== 10-Hydroxydecanoic acid ==

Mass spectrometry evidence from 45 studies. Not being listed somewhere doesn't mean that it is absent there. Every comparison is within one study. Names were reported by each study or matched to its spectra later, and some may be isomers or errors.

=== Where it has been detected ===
- blood plasma (Homo sapiens); 5 studies
- liver (Mus musculus); 5 studies
- urine (Homo sapiens); 3 studies
- kidney (Mus musculus); 3 studies
- blood serum (Mus musculus); 3 studies
- blood serum (Homo sapiens); 2 studies
- feces (Homo sapiens); 2 studies
- blood plasma (Mus musculus); 2 studies
- pancreas (Homo sapiens); 1 study
- keratinocytes (Homo sapiens); 1 study
- cerebrospinal fluid (Homo sapiens); 1 study
- fibroblasts (Homo sapiens); 1 study
- platelets (Homo sapiens); 1 study
- jejunum lumen (Homo sapiens); 1 study
- blood (Homo sapiens); 1 study
- amniotic fluid (Homo sapiens); 1 study
- U2OS cells (Homo sapiens); 1 study
- clear cell renal cell carcinoma (Homo sapiens); 1 study
- kidney (Homo sapiens); 1 study
- glioblastoma neurospheres (Mus musculus); 1 study
- kidney cortex (Mus musculus); 1 study
- CD8+ T cells (Mus musculus); 1 study
- skeletal muscle (Mus musculus); 1 study
- soft tissue sarcoma (Mus musculus); 1 study
- hippocampus (Mus musculus); 1 study
- hypothalamus (Mus musculus); 1 study
- medulla (Mus musculus); 1 study
- midbrain (Mus musculus); 1 study
- olfactory bulb (Mus musculus); 1 study
- pons (Mus musculus); 1 study
- thalamus (Mus musculus); 1 study
- basal ganglia (Mus musculus); 1 study
- cerebrospinal fluid (Mus musculus); 1 study
- bone marrow-derived macrophages (Mus musculus); 1 study
- heart (Mus musculus); 1 study
- cecal contents (Mus musculus); 1 study
- spleen (Mus musculus); 1 study
- small intestine (Mus musculus); 1 study
- brain (Mus musculus); 1 study
- urine (Rattus norvegicus); 1 study
- cerebral cortex (Rattus norvegicus); 1 study

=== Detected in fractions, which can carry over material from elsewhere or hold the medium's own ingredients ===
- cultured cells, culture medium (Acutalibacter muris); 1 study
- cultured cells, culture medium (Akkermansia muciniphila); 1 study
- egg, polar extract (Apis mellifera); 1 study
- cultured cells, culture medium (Bacteroides caecimuris); 1 study
- cultured cells, culture medium (Bifidobacterium animalis); 1 study
- cultured cells, culture medium (Blautia coccoides); 1 study
- cultured cells, culture medium (Clostridium innocuum); 1 study
- cultured cells, culture medium (Eggerthella lenta); 1 study
- cultured cells, culture medium (Enterocloster clostridioformis); 1 study
- cultured cells, culture medium (Enterococcus faecalis); 1 study
- cultured cells, culture medium (Escherichia coli); 1 study
- cultured cells, culture medium (Flavonifractor plautii); 1 study
- cultured cells, culture medium (Limosilactobacillus reuteri); 1 study
- cultured cells, culture medium (Muribaculum intestinale); 1 study
- cultured cells, culture medium (Turicimonas muris); 1 study

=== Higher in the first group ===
- E. lenta AB12n2 colonization vs germ-free [serum of gnotobiotic male C57BL/6J mice]: 1.6× (n=4)
- simplified microbiota colonization vs germ-free [cecum content of 12-week-old mice]: 1.6× (n=8)
- SPF microbiota colonization vs germ-free [cecum content of 12-week-old mice]: 4.8× (n=7)
- Enterococcus faecalis culture vs uninoculated medium [culture supernatant of Enterococcus faecalis grown anaerobically in modified BHI broth vs uninoculated modified BHI broth processed like culture supernatants]: 2.5× (n=4)
- last week before death vs more than 12 weeks before death [urine of patients with lung cancer]: 2.3× (n=26)

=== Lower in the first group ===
- cardiogenic shock vs ambulatory controls [plasma from adult humans]: 1.6× (n=19)
- immediately after sprint-interval exercise vs before exercise [blood plasma of untrained adult men in the sprint-interval exercise arm]: 1.5× (n=10)
- Bacteroides caecimuris culture vs uninoculated medium [culture supernatant of Bacteroides caecimuris grown anaerobically in modified BHI broth vs uninoculated modified BHI broth processed like culture supernatants]: 6.9× (n=4)
- 4 °C with agitation vs 22 °C with agitation, day 14 of storage [donated human platelet concentrates in plasma]: 1.6× (n=8)
- 4 °C without agitation vs 22 °C with agitation, day 14 of storage [donated human platelet concentrates in plasma]: 1.7× (n=8)